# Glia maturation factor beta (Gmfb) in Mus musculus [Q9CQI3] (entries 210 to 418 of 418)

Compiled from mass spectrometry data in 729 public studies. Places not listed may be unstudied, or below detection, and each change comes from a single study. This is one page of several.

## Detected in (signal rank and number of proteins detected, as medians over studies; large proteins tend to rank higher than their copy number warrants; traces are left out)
* embryo	rank 1800 of 5400 (2 studies, 1300 to 2300)
* submandibular gland	rank 1500 of 3900 (1 study)
* morula	rank 1600 of 4300 (2 studies, 910 to 2300)
* Th2 cells	rank 2100 of 7200 (2 studies, 1600 to 2600)
* pancreas	rank 2100 of 7400 (2 studies, 1700 to 2600)
* nucleus pulposus	rank 1600 of 4300 (1 study)
* podocytes	rank 1800 of 5500 (2 studies, 920 to 2800)
* cultured hippocampal neurons	rank 1700 of 4400 (1 study)
* heart	rank 1600 of 4200 (23 studies, middle half 1400 to 2100)
* liver sinusoidal endothelial cells	rank 2000 of 6500 (1 study)
* glomeruli	rank 2500 of 9700 (1 study)
* spleen B cells	rank 2000 of 5900 (2 studies)
* heart infarct border zone	rank 1400 of 2900 (1 study)
* bone marrow-derived dendritic cells	rank 1400 of 2900 (2 studies, 1300 to 1500)
* lung neutrophils	rank 1600 of 4000 (2 studies, 1200 to 2100)
* muscle	rank 1500 of 3500 (2 studies, 1300 to 1700)
* type II pneumocytes	rank 1000 of 1600 (1 study)
* liver-recruited macrophages	rank 1800 of 4600 (1 study)
* circle of Willis	rank 1600 of 4000 (1 study)
* spinal cord neural stem cells	rank 1900 of 5400 (1 study)
* IMG microglial cells	rank 2300 of 7700 (2 studies, 1700 to 2900)
* lung adenocarcinoma cells	rank 1900 of 5500 (1 study)
* 8-cell embryo	rank 1600 of 3900 (2 studies, 1100 to 2200)
* synovial fluid cells	rank 1500 of 3100 (1 study)
* muscle stem cells	rank 2000 of 5900 (2 studies, 1400 to 2700)
* thoracic aorta	rank 2400 of 7900 (1 study)
* Pfa1 embryonic fibroblasts	rank 1200 of 1900 (1 study)
* late 2-cell embryo	rank 1900 of 5200 (2 studies, 1900 to 2000)
* NCU10K cells	rank 1600 of 3600 (1 study)
* quadriceps muscle	rank 1600 of 3600 (2 studies, 1200 to 2000)
* mIMCD-3 cells	rank 1900 of 5100 (2 studies, 1800 to 2100)
* B cells	rank 2100 of 6000 (3 studies, 1700 to 2600)
* gastruloids	rank 1900 of 5000 (1 study)
* EpH4 cells	rank 1200 of 1800 (1 study)
* jejunum	rank 2000 of 5400 (3 studies, 2000 to 3700)
* left ventricle	rank 2000 of 4900 (3 studies, 1300 to 2700)
* liver	rank 2000 of 5100 (74 studies, middle half 1600 to 2400)
* bone marrow-derived dendritic cells (Mus musculus with Murine coronavirus)	rank 1400 of 2600 (1 study)
* primary myoblasts	rank 2000 of 5000 (2 studies, 1900 to 2100)
* distal colon	rank 2200 of 6000 (1 study)
* pulmonary artery smooth muscle cells	rank 1300 of 2200 (1 study)
* heart left ventricle	rank 1800 of 4200 (3 studies, 1300 to 2800)
* C2C12 myoblasts	rank 1200 of 1700 (1 study)
* KP-1 cells	rank 1700 of 3600 (1 study)
* ileum	rank 1800 of 3800 (2 studies, 1100 to 2500)
* lung tumor	rank 2000 of 5000 (2 studies, 1900 to 2200)
* tail tendon	rank 1400 of 2300 (1 study)
* pancreatic cancer organoids	rank 2100 of 5100 (1 study)
* MII oocytes	rank 2100 of 5200 (3 studies, 1000 to 2400)
* B16 cells	rank 2200 of 5600 (1 study)
* tibialis anterior muscle	rank 1600 of 3000 (1 study)
* embryonic stem cells	rank 2100 of 5000 (21 studies, middle half 1700 to 2200)
* MPC3 cells	rank 1500 of 2500 (1 study)
* CGR8 cells	rank 2300 of 6000 (1 study)
* naive CD4+ T cells	rank 1700 of 3500 (2 studies, 1000 to 2500)
* LLC cells	rank 2200 of 5500 (1 study)
* Paneth cells	rank 2000 of 4600 (1 study)
* alveolar type 2 cells	rank 1800 of 3700 (1 study)
* saliva	rank 1600 of 2700 (1 study)
* forepaw	rank 1800 of 3500 (1 study)
* proximal colon	rank 2300 of 5900 (1 study)
* muscle satellite cells	rank 1600 of 2700 (1 study)
* gastrocnemius muscle	rank 1800 of 3400 (4 studies, 750 to 1900)
* peritoneal mast cells	rank 2100 of 4700 (1 study)
* late 1-cell embryo	rank 2300 of 5200 (2 studies, 2200 to 2300)
* lymph node T cells	rank 2600 of 7000 (1 study)
* CT26 cells	rank 1400 of 2100 (1 study)
* Neuro-2a cells	rank 2600 of 6900 (3 studies, 1800 to 2700)
* oocytes and preimplantation embryos	rank 1600 of 2600 (1 study)
* fibroblasts	rank 2600 of 6400 (2 studies, 2300 to 2900)
* diaphragm	rank 2500 of 6100 (1 study)
* colon epithelial cells	rank 2200 of 4700 (3 studies, 1800 to 3800)
* Paneth cells (Mus musculus with Salmonella enterica)	rank 2200 of 4600 (1 study)
* Hoxb8-FL cells	rank 1700 of 2600 (1 study)
* intestinal organoids	rank 2300 of 4600 (3 studies, 1400 to 2500)
* Purkinje cells	rank 1800 of 2600 (1 study)
* MEF cells	rank 2500 of 5100 (1 study)
* hepatoma cells	rank 3200 of 8600 (1 study)
* kidney medullary cells	rank 2300 of 4200 (1 study)
* marginal zone B cells	rank 2500 of 4900 (1 study)
* splenic marginal zone B cells	rank 2500 of 4900 (1 study)
* embryo head	rank 3100 of 7400 (1 study)
* Y1 cells	rank 2100 of 3400 (1 study)
* cardiomyocytes	rank 2800 of 5800 (2 studies, 2300 to 3300)
* intestinal epithelial cells	rank 3100 of 7300 (1 study)
* MIN6 cells	rank 3400 of 8300 (1 study)
* MH22a cells	rank 3000 of 6300 (1 study)
* aorta	rank 2700 of 4600 (2 studies, 2600 to 2700)
* B16-F10 cells	rank 3400 of 7400 (1 study)
* blood basophils	rank 2400 of 3700 (1 study)
* hepatocytes	rank 3300 of 6600 (3 studies, 2600 to 3400)
* hippocampal graft (Homo sapiens with Mus musculus)	rank 3600 of 7600 (1 study)
* small intestine epithelium	rank 2700 of 4200 (2 studies, 2300 to 3200)
* CLU177 cells	rank 2700 of 4100 (1 study)
* blood myeloid cells	rank 3400 of 6000 (1 study)
* ML-1 cells	rank 3700 of 7000 (1 study)
* J774A.1 cells	rank 3500 of 5900 (1 study)
* cortical astrocytes	rank 3800 of 6500 (1 study)
* N9 microglia	rank 3900 of 6300 (1 study)
* bone marrow inflammatory monocytes	rank 4400 of 6700 (1 study)

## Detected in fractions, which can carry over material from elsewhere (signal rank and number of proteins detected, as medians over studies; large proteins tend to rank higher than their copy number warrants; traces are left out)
* hippocampus, cytosol	rank 220 of 7800 (1 study)
* cerebral cortex, cytosol	rank 270 of 8200 (1 study)
* cortical neuron neurites, neurites	rank 270 of 4500 (1 study)
* hippocampus, soluble fraction	rank 180 of 1500 (1 study)
* astrocytes, culture medium	rank 380 of 3400 (1 study)
* cortical neuron soma, soma	rank 500 of 5800 (1 study)
* cerebral cortex, synaptosomes	rank 600 of 8100 (1 study)
* MC38 cells, culture medium	rank 290 of 1800 (1 study)
* brain, peptide fraction (molecular weight cut-off filtrate)	rank 200 of 680 (1 study)
* hippocampus, synaptosomes	rank 610 of 6600 (2 studies, 600 to 620)
* T-cell blasts, T-cell immunological synaptosomes	rank 470 of 3300 (1 study)
* gonadal white adipocytes, culture medium	rank 730 of 6900 (1 study)
* cortical cultures, culture medium (Mus musculus with Human alphaherpesvirus 1)	rank 460 of 2600 (1 study)
* brain, membranes	rank 310 of 1100 (1 study)
* bone marrow neutrophils, neutrophil extracellular traps (Mus musculus with SFTS virus)	rank 610 of 4200 (1 study)
* embryonic stem cells, chromatin	rank 870 of 7900 (1 study)
* bone marrow neutrophils, neutrophil extracellular traps	rank 690 of 4600 (1 study)
* T-cell blasts, exosomes	rank 600 of 3100 (1 study)
* stem cells, chromatin	rank 700 of 4300 (1 study)
* cortical cultures, culture medium	rank 550 of 2500 (1 study)
* brain, synaptoneurosomes	rank 730 of 4300 (1 study)
* hippocampus, P2 membrane fraction	rank 650 of 2900 (1 study)
* inferior colliculus, synaptosome-enriched P2 fraction	rank 840 of 4700 (1 study)
* lung, soluble fraction	rank 540 of 1900 (1 study)
* synaptosomes	rank 710 of 3000 (1 study)
* mesothelial cells, cytosol	rank 860 of 4200 (1 study)
* hepatic stellate cells, cytosol	rank 750 of 3100 (1 study)
* pancreatic cancer cells, culture medium	rank 720 of 2800 (1 study)
* brain microvessels, microvascular fragments	rank 1300 of 9100 (1 study)
* frontal cortex, synaptosomes	rank 820 of 3000 (1 study)
* small intestinal epithelial cells, cytosol	rank 1100 of 4900 (1 study)
* C2C12 cells, cytoplasm	rank 1300 of 6900 (1 study)
* striatum, synaptosomes	rank 1300 of 7800 (1 study)
* bone marrow, cytoplasm	rank 1300 of 7300 (1 study)
* C2C12 cells, nucleus	rank 1300 of 5800 (1 study)
* embryonic stem cells, nucleus	rank 1100 of 4200 (1 study)
* cancer-associated fibroblasts, culture medium	rank 1000 of 3400 (1 study)
* brain and spinal cord, myelin	rank 1200 of 4400 (1 study)
* kidney, nuclear extract	rank 1800 of 7200 (1 study)
* lung, nuclear extract	rank 1900 of 7400 (1 study)

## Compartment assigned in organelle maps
* cytosol	E14TG2a cells
* actin-binding proteins	cortical neurons

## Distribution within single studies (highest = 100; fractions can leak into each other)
* brain 100, kidney 41, liver 27
* thymus 100, spleen 86, lung 20, kidney 9
* microglia 100, BV-2 cells 54, cultured microglia 45
* brain 100, kidney 57, liver 39
* brain 100, subcutaneous white adipose tissue 84, kidney 83, skeletal muscle 77, down to liver 32
* sciatic nerve 100, dorsal spinal cord 25, dorsal root ganglion 19, paw skin 9
* fractions of neural stem cells: cytosol 100, whole 53, nucleus 6
* fractions of 4T1 cells: large extracellular vesicles 100, blebbisomes 99, 2800 g pellet 75, small extracellular vesicles 56, down to motile vesicles 42

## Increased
* conditioned medium of lethally irradiated mouse 3T3-J2 fibroblast feeder cells | low-quality vs standard-quality feeder layer, medium at 6 h | 6.4× (n=3)
* splenic CD23+ B cells from mice, purified and stimulated in vitro | TLR9 ligand added vs none, in Rock1 knockout B cells stimulated with anti-IgM and anti-CD40 | 1.4× (n=4)
* forepaws of mice | RDEB vs wild type, 3-4 weeks old | 3.3× (n=3)
* mouse embryonic stem cell-derived gastruloids | 96 h vs 0 h | 1.5× (n=3)
* heart tissue of mice | heterozygous Chchd10 mutant knock-in vs wild type | 1.9× (n=4)
* mini-gut organoids grown from mouse Lgr5+ intestinal stem cells in Matrigel | differentiated enterocyte-like state (Wnt inhibition with IWP-2) vs crypt-like state (Wnt stimulation with CHIR99021) | 1.6× (n=3)
* mini-gut organoids grown in Matrigel from mouse Lgr5+ intestinal stem cells | differentiated (Wnt inhibition, IWP-2) vs crypt-like (Wnt stimulation, CHIR99021) | 1.6× (n=3)
* liver of adult C57BL/6 mice | NRF1 knockout vs control | 1.6× (n=12)
* livers of adult female mice after 24 h fasting | hepatocyte Tsc1 knockout with RagA GTP vs wild type | 1.4× (n=4)
* liver of mice | liver-specific Lonp1 knockout vs wild type | 1.8× (n=3)
* cytoplasmic fraction of livers from 3-month-old C57BL/6 mice | hepatocyte-specific Atg7 knockout vs control | 1.9×
* cultured primary mouse mast cells | IL-4 and IL-33 vs untreated | 1.6× (n=4)
* oocytes isolated from mouse ovaries | postnatal day 15 vs day 10 | 1.6× (n=6)
* visceral white adipose tissue of adult male C57BL/6 mice | high-fat diet vs control diet | 1.9× (n=6)
* visceral white adipose tissue of adult male C57BL/6 mice | high-fat diet in low responders vs control diet | 1.7× (n=6)

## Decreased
* primary B cells from mouse lymph nodes | activated vs naive | 1.8× (n=3)
* CD19+ B cells sorted from lymph nodes of adult C57BL/6 mice | LPS and IL-4 (24 h) vs naive | 2.2× (n=3)
* B cells purified from lymph nodes of adult C57BL/6 mice | anti-CD40 (40 h) vs naive | 1.7× (n=3)
* B cells purified from lymph nodes of adult C57BL/6 mice | anti-CD40 + IL-4 (40 h) vs naive | 1.9× (n=3)
* B cells purified from lymph nodes of adult C57BL/6 mice | anti-IgM (40 h) vs naive | 2.4× (n=3)
* B cells purified from lymph nodes of adult C57BL/6 mice | anti-IgM + anti-CD40 (40 h) vs naive | 1.9× (n=3); this study has 2 more such comparisons
* membrane fraction of bone marrow cells from INR leukemic mice co-cultured with bone marrow endothelial cells | Compound 27 Elovl1 inhibitor (7 days) vs vehicle | 4.8× (n=3)
* crude synaptic vesicle fraction from brains of mice | 3 months vs 1 month old, wild type | 1.8× (n=3)
* EpCAM+ colonic epithelial cells sorted from distal colon of C57BL/6 mice | wild-type C. rodentium-attached cells (6 dpi) vs uninfected | 3.6× (n=3)
* EpCAM+ colonic epithelial cells sorted from distal colon of C57BL/6 mice | CRM12 C. rodentium-attached cells (6 dpi) vs uninfected | 2.8× (n=3)
* EpCAM+ colonic epithelial cells sorted from distal colon of C57BL/6 mice | C. rodentium-attached vs non-attached cells, CRM12 infection at 6 dpi | 1.4× (n=3)
* mouse embryonic fibroblasts and early iPSC colonies during reprogramming with Yamanaka factors | CYLD-deficient vs wild-type, day 3 of reprogramming | 1.6× (n=3)
* mouse embryonic fibroblasts and early iPSC colonies during reprogramming with Yamanaka factors | CYLD-deficient vs wild-type, day 4 of reprogramming | 2.4× (n=3)
* mitochondria isolated from liver of adult C3H/HeJ mice | DEN-induced tumor vs saline-treated liver | 4.7× (n=8)
* mitochondria isolated from liver of adult C3H/HeJ mice | DEN-induced tumor vs nontumor tissue of DEN-treated mice | 2.9× (n=9)
* liver of mice | high-fat diet vs low-fat diet | 1.6× (n=5)
* CD11b-positive microglia isolated from cerebrum of mice | APP NL-G-F knock-in vs wild type, 12 months old | 1.5× (n=3)
* mouse NIH-3T3 fibroblasts | valinomycin with oleic acid vs valinomycin alone | 4.7× (n=3)
* oocytes isolated from mouse ovaries | postnatal day 5 vs day 2 | 2.1× (n=6)
* primary hepatocytes isolated from liver of adult male C57BL/6NTac mice and 2D-cultured vs liver of adult male C57BL/6NTac mice | 24 h 2D culture of primary hepatocytes vs whole liver | 2× (n=8)
* YFP-high sorted Purkinje neurons of mice | Mfn2 knockout vs control, at 8 weeks | 1.9× (n=3)
* retina of mice | Ddx41 KI/KI knock-in vs wild type | 1.6× (n=3)
* flow-sorted splenic CD4+ T cells from Plasmodium chabaudi-infected mice at day 6 of infection | activated (CD11a-positive) vs control (CD11a-negative) CD4+ T cells, in P2rx7 knockout mice | 1.7× (n=3)

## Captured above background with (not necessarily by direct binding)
* phagosome lumen proximity-labeling pull-downs from immortalized mouse bone marrow-derived macrophages | HRP-coated E. coli phagosome labeling vs unlabeled E. coli control | quantified only in HRP E. coli (n=3)
* anti-HA lysosome immunoprecipitates from mouse Neuro-2a neuroblastoma cells | TMEM192-3xHA anti-HA LysoIP vs untagged background, cells expressing human APOE3 | 76× (n=3)
* anti-HA lysosome immunoprecipitates from mouse Neuro-2a neuroblastoma cells | TMEM192-3xHA anti-HA LysoIP vs untagged background, cells expressing human APOE4 | 28× (n=3)
* streptavidin pull-downs from striatum of adult mice with APEX2 expressed in dopaminergic neurons | APEX2 labeling vs APEX2-negative control | quantified only in Str APEX2 (n=4)

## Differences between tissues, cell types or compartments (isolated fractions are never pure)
* extracellular vesicles from mouse 4T1 breast cancer cells | MoVes vs large EVs | 2.7× lower (n=3)
* Mus musculus | brain capillary fraction vs whole brain lysate | 5.4× lower (n=4)
* Mus musculus | isolated brain endothelial cells vs full brain tissue | 1.5× lower (n=4)
* Mus musculus | kidney vs brain | 2.5× lower (n=2)
* Mus musculus | kidney vs brain | 1.8× lower (n=2)
* Mus musculus nuclear extract | kidney vs liver, ZT4 | 4.4× higher (n=3)
* Mus musculus nuclear extract | kidney vs liver, ZT7 | 5× higher (n=3)
* Mus musculus | liver vs brain | 3.7× lower (n=2)
* Mus musculus | liver vs brain | 2.6× lower (n=2)
* Mus musculus nuclear extract | lung vs liver, ZT7 | 5.9× higher (n=3)
* mouse neural stem cells | nucleus vs whole cell input | 8.6× lower (n=4)
* mouse neural stem cells | nucleus vs cytosol | 16× lower (n=4)
* Mus musculus | pDC vs cDC1 | 2× higher (n=4)
* Mus musculus | pDC vs cDC2 | 2.1× higher (n=4)
* Mus musculus T-cell blasts | TIS vs parental cell lysate | 5.8× higher (n=3)
* Mus musculus T-cell blasts | exosomes vs parental cell lysate | 5.7× higher (n=3)
* Mus musculus T-cell blasts | TIS vs parental cell lysate | 6.5× higher (n=3)